## Purine nucleoside phosphorylase (SAUSA300_1081), Staphylococcus aureus

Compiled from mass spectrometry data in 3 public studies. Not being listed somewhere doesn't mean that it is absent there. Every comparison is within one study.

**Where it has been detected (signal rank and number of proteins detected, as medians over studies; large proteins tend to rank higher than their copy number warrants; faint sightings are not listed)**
  cultured cells; rank 1100 of 1600 (2 studies, 830 to 1300)

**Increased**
  Staphylococcus aureus JE2 (MRSA) cultures grown on agar | growth in milk vs growth on bovine serum | 1.8x (n=5)

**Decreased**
  secreted proteins from Staphylococcus aureus USA300 LAC cultures grown in TSB | 6 h vs 3 h of growth | quantified only in 3 h (n=4)
  secreted proteins from Staphylococcus aureus USA300 LAC cultures grown in TSB | 16 h vs 3 h of growth | quantified only in 3 h (n=4)